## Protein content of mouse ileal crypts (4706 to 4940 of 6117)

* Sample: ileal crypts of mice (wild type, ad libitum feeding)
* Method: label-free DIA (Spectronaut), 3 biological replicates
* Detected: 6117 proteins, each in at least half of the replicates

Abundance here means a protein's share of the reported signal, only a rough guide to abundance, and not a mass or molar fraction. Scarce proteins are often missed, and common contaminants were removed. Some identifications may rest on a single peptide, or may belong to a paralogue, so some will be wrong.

gene name	protein id	protein name	abundance (ppm)
Fcf1	Q9CTH6	rRNA-processing protein FCF1 homolog	17
Nle1	Q8VEJ4	Notchless protein homolog 1	17
Ormdl1	Q921I0	ORM1-like protein 1	17
Cep43	Q66JX5	Centrosomal protein 43	17
Tor1b	Q9ER41	Torsin-1B	17
Spag7	Q7TNE3	Sperm-associated antigen 7	17
Magi3	Q9EQJ9	Membrane-associated guanylate kinase, WW and PDZ domain-containing protein 3	17
Prom1	O54990	Prominin-1	17
Gtf2f1	Q3THK3	General transcription factor IIF subunit 1	16
Xab2	Q9DCD2	Pre-mRNA-splicing factor SYF1	16
RtcA	Q9D7H3	RNA 3'-terminal phosphate cyclase	16
Cdk5	P49615	Cyclin-dependent kinase 5	16
Ube4b	Q9ES00	Ubiquitin conjugation factor E4 B	16
Kif4	P33174	Chromosome-associated kinesin KIF4	16
Pex26	Q8BGI5	Peroxisome assembly protein 26	16
Tbce	Q8CIV8	Tubulin-specific chaperone E	16
Cdk7	Q03147	Cyclin-dependent kinase 7	16
Synpo	Q8CC35	Synaptopodin	16
Taok2	Q6ZQ29	Serine/threonine-protein kinase TAO2	16
Q3TQI7	Q3TQI7	Splicing factor C9orf78 homolog	16
Fpgs	P48760	Folylpolyglutamate synthase, mitochondrial	16
Stk17b	Q8BG48	Serine/threonine-protein kinase 17B	16
Timm29	Q8BGX2	Mitochondrial import inner membrane translocase subunit Tim29	16
Fnta	Q61239	Protein farnesyltransferase/geranylgeranyltransferase type-1 subunit alpha	16
Rasa4	Q6PFQ7	Ras GTPase-activating protein 4	16
Rbm28	Q8CGC6	RNA-binding protein 28	16
Rab3a	P63011	Ras-related protein Rab-3A	16
Dis3l2	Q8CI75	DIS3-like exonuclease 2	16
Cradd	O88843	Death domain-containing protein CRADD	16
Kdm2a	P59997	Lysine-specific demethylase 2A	16
Ccdc124	Q9D8X2	Coiled-coil domain-containing protein 124	16
Tmx4	Q8C0L0	Thioredoxin-related transmembrane protein 4	16
Pxk	Q8BX57	PX domain-containing protein kinase-like protein	16
Tspan31	Q9CQ88	Tetraspanin-31	16
Cast	P51125	Calpastatin	16
Thoc2	B1AZI6	THO complex subunit 2	16
Raf1	Q99N57	RAF proto-oncogene serine/threonine-protein kinase	16
P10404	P10404	MLV-related proviral Env polyprotein	16
Ddx56	Q9D0R4	Probable ATP-dependent RNA helicase DDX56	16
Mtmr10	Q7TPM9	Myotubularin-related protein 10	16
Glul	P15105	Glutamine synthetase	16
Gins3	Q9CY94	DNA replication complex GINS protein PSF3	16
Armc6	Q8BNU0	Armadillo repeat-containing protein 6	16
Dennd2d	Q91VV4	DENN domain-containing protein 2D	16
Pfkm	P47857	ATP-dependent 6-phosphofructokinase, muscle type	16
Fkbp15	Q6P9Q6	FK506-binding protein 15	16
Smap	Q9R0P4	Small acidic protein	16
Cstf2t	Q8C7E9	Cleavage stimulation factor subunit 2 tau variant	16
Ctdspl2	Q8BG15	CTD small phosphatase-like protein 2	16
Dusp3	Q9D7X3	Dual specificity protein phosphatase 3	16
Amn	Q99JB7	Protein amnionless	16
Vps45	P97390	Vacuolar protein sorting-associated protein 45	16
Hspb6	Q5EBG6	Heat shock protein beta-6	16
Slc25a51	Q5HZI9	Mitochondrial nicotinamide adenine dinucleotide transporter SLC25A51	16
Idnk	Q8R0J8	Probable gluconokinase	16
Utp25	Q8BTT6	U3 small nucleolar RNA-associated protein 25 homolog	16
Polr1a	O35134	DNA-directed RNA polymerase I subunit RPA1	16
Mtfr1l	Q9CWE0	Mitochondrial fission regulator 1-like	16
Ksr1	Q61097	Kinase suppressor of Ras 1	16
Nkrf	Q8BY02	NF-kappa-B-repressing factor	16
Relch	Q148V7	RAB11-binding protein RELCH	16
Micall2	Q3TN34	MICAL-like protein 2	16
Pcm1	Q9R0L6	Pericentriolar material 1 protein	16
Rab24	P35290	Ras-related protein Rab-24	16
Slc11a2	P49282	Natural resistance-associated macrophage protein 2	16
Ppp6r1	Q7TSI3	Serine/threonine-protein phosphatase 6 regulatory subunit 1	16
Ebag9	Q9D0V7	Receptor-binding cancer antigen expressed on SiSo cells	16
Pnpla2	Q8BJ56	Patatin-like phospholipase domain-containing protein 2	16
Urgcp	Q5NCI0	Up-regulator of cell proliferation	16
Eif2ak3	Q9Z2B5	Eukaryotic translation initiation factor 2-alpha kinase 3	16
Znf143	O70230	Zinc finger protein 143	16
Tstd3	Q9D0B5	Thiosulfate sulfurtransferase/rhodanese-like domain-containing protein 3	16
Smad1	P70340	Mothers against decapentaplegic homolog 1	16
Dgkz	Q80UP3	Diacylglycerol kinase zeta	16
Ints9	Q8K114	Integrator complex subunit 9	16
Dpysl3	Q62188	Dihydropyrimidinase-related protein 3	16
Abhd18	Q8C1A9	Protein ABHD18	16
Mark3	Q03141	MAP/microtubule affinity-regulating kinase 3	16
Mospd2	Q9CWP6	Motile sperm domain-containing protein 2	16
Idua	P48441	Alpha-L-iduronidase	16
Slc6a8	Q8VBW1	Sodium- and chloride-dependent creatine transporter 1	16
Cdc23	Q8BGZ4	Cell division cycle protein 23 homolog	16
Rasa2	P58069	Ras GTPase-activating protein 2	16
Gpkow	Q56A08	G-patch domain and KOW motifs-containing protein	16
Tacc3	Q9JJ11	Transforming acidic coiled-coil-containing protein 3	16
Afg2a	Q3UMC0	ATPase family gene 2 protein homolog A	16
Eloa	Q8CB77	Elongin-A	16
Slc25a16	Q8C0K5	Solute carrier family 25 member 16	16
Lsm1	Q8VC85	U6 snRNA-associated Sm-like protein LSm1	16
Daxx	O35613	Death domain-associated protein 6	16
Taf5l	Q91WQ5	TAF5-like RNA polymerase II p300/CBP-associated factor-associated factor 65 kDa subunit 5L	16
Elof1	P60003	Transcription elongation factor 1 homolog	16
Apip	Q9WVQ5	Methylthioribulose-1-phosphate dehydratase	16
Rprd1a	Q8VDS4	Regulation of nuclear pre-mRNA domain-containing protein 1A	16
Gtpbp3	Q923K4	5-taurinomethyluridine-[tRNA] synthase subunit GTPB3, mitochondrial	16
Rnf20	Q5DTM8	E3 ubiquitin-protein ligase BRE1A	16
Pus10	Q9D3U0	tRNA pseudouridine synthase Pus10	16
Rwdd1	Q9CQK7	RWD domain-containing protein 1	16
Mgll	O35678	Monoglyceride lipase	16
H3c1	P68433	Histone H3.1	16
Mrpl30	Q9D7N6	Large ribosomal subunit protein uL30m	16
Trim65	Q8BFW4	E3 ubiquitin-protein ligase TRIM65	16
Ptprc	P06800	Receptor-type tyrosine-protein phosphatase C	16
Dhx29	Q6PGC1	ATP-dependent RNA helicase DHX29	16
Mctp2	Q5RJH2	Multiple C2 and transmembrane domain-containing protein 2	16
Hsd3b7	Q9EQC1	3 beta-hydroxysteroid dehydrogenase type 7	16
Gramd2b	Q6PEM6	GRAM domain-containing protein 2B	16
Klf3	Q60980	Krueppel-like factor 3	16
Sdad1	Q80UZ2	Protein SDA1 homolog	16
Ddx52	Q8K301	Probable ATP-dependent RNA helicase DDX52	16
Syf2	Q9D198	Pre-mRNA-splicing factor SYF2	16
Pfkp	Q9WUA3	ATP-dependent 6-phosphofructokinase, platelet type	16
Sdf2	Q9DCT5	Stromal cell-derived factor 2	16
Mbnl2	Q8C181	Muscleblind-like protein 2	16
Dda1	Q9D9Z5	DET1- and DDB1-associated protein 1	16
Ube2g1	P62254	Ubiquitin-conjugating enzyme E2 G1	16
Rell1	Q8K2J7	RELT-like protein 1	16
Arpc5l	Q9D898	Actin-related protein 2/3 complex subunit 5-like protein	15
Nt5c3b	Q3UFY7	7-methylguanosine phosphate-specific 5'-nucleotidase	15
Nherf4	Q99MJ6	Na(+)/H(+) exchange regulatory cofactor NHE-RF4	15
Golga1	Q9CW79	Golgin subfamily A member 1	15
Wiz	O88286	Protein Wiz	15
Slc1a1	P51906	Excitatory amino acid transporter 3	15
Cldn23	Q9D7D7	Claudin-23	15
Atxn3	Q9CVD2	Ataxin-3	15
Tmem209	Q8BRG8	Transmembrane protein 209	15
Rgn	Q64374	Regucalcin	15
Dock5	B2RY04	Dedicator of cytokinesis protein 5	15
Mtrf1l	Q8BJU9	Peptide chain release factor 1-like, mitochondrial	15
Clasp2	Q8BRT1	CLIP-associating protein 2	15
Kntc1	Q8C3Y4	Kinetochore-associated protein 1	15
Mon1a	Q6PDG8	Vacuolar fusion protein MON1 homolog A	15
Stk4	Q9JI11	Serine/threonine-protein kinase 4	15
Nanp	Q9CPT3	N-acylneuraminate-9-phosphatase	15
Kctd5	Q8VC57	BTB/POZ domain-containing protein KCTD5	15
Bmp2k	Q91Z96	BMP-2-inducible protein kinase	15
Med24	Q99K74	Mediator of RNA polymerase II transcription subunit 24	15
Naa35	Q6PHQ8	N-alpha-acetyltransferase 35, NatC auxiliary subunit	15
Chd2	E9PZM4	Chromodomain-helicase-DNA-binding protein 2	15
Cdc34	Q8CFI2	Ubiquitin-conjugating enzyme E2 R1	15
Hs2st1	Q8R3H7	Heparan sulfate 2-O-sulfotransferase 1	15
Znf638	Q61464	Zinc finger protein 638	15
Ldlrap1	Q8C142	Low density lipoprotein receptor adapter protein 1	15
Dolk	Q8R2Y3	Dolichol kinase	15
Adap2	Q8R2V5	Arf-GAP with dual PH domain-containing protein 2	15
Abhd14a	Q922Q6	Protein ABHD14A	15
Inip	Q3TXT3	SOSS complex subunit C	15
Mettl1	Q9Z120	tRNA (guanine-N(7)-)-methyltransferase	15
Snx18	Q91ZR2	Sorting nexin-18	15
Usp43	Q8BUM9	Ubiquitin carboxyl-terminal hydrolase 43	15
Fbxo3	Q9DC63	F-box only protein 3	15
Nudt13	Q8JZU0	NAD(P)H pyrophosphatase NUDT13, mitochondrial	15
Znfx1	Q8R151	NFX1-type zinc finger-containing protein 1	15
Ogn	Q62000	Mimecan	15
Slc5a8	Q8BYF6	Sodium-coupled monocarboxylate transporter 1	15
Eif4e2	Q8BMB3	Eukaryotic translation initiation factor 4E type 2	15
Cyp2j6	O54750	Cytochrome P450 2J6	15
RO60	O08848	RNA-binding protein Ro60	15
Trim24	Q64127	Transcription intermediary factor 1-alpha	15
Ccdc9	Q8VC31	Coiled-coil domain-containing protein 9	15
Gins2	Q9D600	DNA replication complex GINS protein PSF2	15
Bet1l	O35153	BET1-like protein	15
Wdr76	A6PWY4	WD repeat-containing protein 76	15
Stk16	O88697	Serine/threonine-protein kinase 16	15
Thoc7	Q7TMY4	THO complex subunit 7 homolog	15
Ptp4a1	Q63739	Protein tyrosine phosphatase type IVA 1	15
Dnajc5	P60904	DnaJ homolog subfamily C member 5	15
Dnajb4	Q9D832	DnaJ homolog subfamily B member 4	15
Col12a1	Q60847	Collagen alpha-1(XII) chain	15
Cck	P09240	Cholecystokinin	15
Isg20l2	Q3U1G5	Interferon-stimulated 20 kDa exonuclease-like 2	15
Ext2	P70428	Exostosin-2	15
Wipf2	Q6PEV3	WAS/WASL-interacting protein family member 2	15
Nabp2	Q8R2Y9	SOSS complex subunit B1	15
Lpin3	Q99PI4	Phosphatidate phosphatase LPIN3	15
Terf2ip	Q91VL8	Telomeric repeat-binding factor 2-interacting protein 1	15
Ppp1r8	Q8R3G1	Nuclear inhibitor of protein phosphatase 1	15
Kri1	Q8VDQ9	Protein KRI1 homolog	15
Baz1a	O88379	Bromodomain adjacent to zinc finger domain protein 1A	15
Ngdn	Q9DB96	Neuroguidin	15
Lims2	Q91XD2	LIM and senescent cell antigen-like-containing domain protein 2	15
Rbm26	Q6NZN0	RNA-binding protein 26	15
Pip4k2a/Pip4k2b	O70172	Phosphatidylinositol 5-phosphate 4-kinase type-2 alpha	15
Ggct	Q9D7X8	Gamma-glutamylcyclotransferase	15
Muc4	Q8JZM8	Mucin-4	15
Smarca2	Q6DIC0	SWI/SNF-related matrix-associated actin-dependent regulator of chromatin subfamily A member 2	15
Mtf2	Q02395	Metal-response element-binding transcription factor 2	15
Tppp	Q7TQD2	Tubulin polymerization-promoting protein	15
Acp3	Q8CE08	Prostatic acid phosphatase	15
Gripap1	Q8VD04	GRIP1-associated protein 1	15
Dffa	O54786	DNA fragmentation factor subunit alpha	15
Vps51	Q3UVL4	Vacuolar protein sorting-associated protein 51 homolog	15
Utp23	Q9CX11	rRNA-processing protein UTP23 homolog	15
Acot2	Q9QYR9	Acyl-coenzyme A thioesterase 2, mitochondrial	15
Cpe	Q00493	Carboxypeptidase E	15
Szrd1	Q6NXN1	SUZ RNA-binding domain-containing	15
Myorg	Q69ZQ1	Myogenesis-regulating glycosidase	15
Lancl2	Q9JJK2	LanC-like protein 2	15
Arl6ip1	Q9JKW0	ADP-ribosylation factor-like protein 6-interacting protein 1	15
Ercc2	O08811	General transcription and DNA repair factor IIH helicase subunit XPD	15
Grhl2	Q8K5C0	Grainyhead-like protein 2 homolog	15
Fhod1	Q6P9Q4	FH1/FH2 domain-containing protein 1	15
Zc3h15	Q3TIV5	Zinc finger CCCH domain-containing protein 15	15
Slc39a5	Q9D856	Zinc transporter ZIP5	15
Pole	Q9WVF7	DNA polymerase epsilon catalytic subunit A	15
Elp4	Q9ER73	Elongator complex protein 4	15
Fxr1	Q61584	RNA-binding protein FXR1	15
Synm	Q70IV5	Synemin	15
Tubgcp2	Q921G8	Gamma-tubulin complex component 2	15
Rnf13	O54965	E3 ubiquitin-protein ligase RNF13	15
Cog3	Q8CI04	Conserved oligomeric Golgi complex subunit 3	15
Pi4k2a	Q2TBE6	Phosphatidylinositol 4-kinase type 2-alpha	15
Suv39h1	O54864	Histone-lysine N-methyltransferase SUV39H1	15
Triobp	Q99KW3	TRIO and F-actin-binding protein	15
Imp3	Q921Y2	U3 small nucleolar ribonucleoprotein protein IMP3	15
Pals1	Q9JLB2	Protein PALS1	15
Fhip2a	Q8CDM8	FHF complex subunit HOOK interacting protein 2A	15
Cpped1	Q8BFS6	Serine/threonine-protein phosphatase CPPED1	15
Bri3bp	Q8BXV2	BRI3-binding protein	15
Khdc4	Q3TCX3	KH homology domain-containing protein 4	15
Jund	P15066	Transcription factor JunD	15
Zfp91	Q62511	E3 ubiquitin-protein ligase ZFP91	15
Gps1	Q99LD4	COP9 signalosome complex subunit 1	15
Llgl1	Q80Y17	Lethal(2) giant larvae protein homolog 1	14
Ssu72	Q9CY97	RNA polymerase II subunit A C-terminal domain phosphatase SSU72	14
Alg2	Q9DBE8	Alpha-1,3/1,6-mannosyltransferase ALG2	14
Ttc5	Q99LG4	Tetratricopeptide repeat protein 5	14
Pigl	Q5SX19	N-acetylglucosaminyl-phosphatidylinositol de-N-acetylase	14
Prkacb	P68181	cAMP-dependent protein kinase catalytic subunit beta	14
Evpl	Q9D952	Envoplakin	14
Cops7a	Q9CZ04	COP9 signalosome complex subunit 7a	14
Rbm34	Q8C5L7	RNA-binding protein 34	14
Glrx2	Q923X4	Glutaredoxin-2, mitochondrial	14
Pag1	Q3U1F9	Phosphoprotein associated with glycosphingolipid-enriched microdomains 1	14
Toe1	Q9D2E2	Target of EGR1 protein 1	14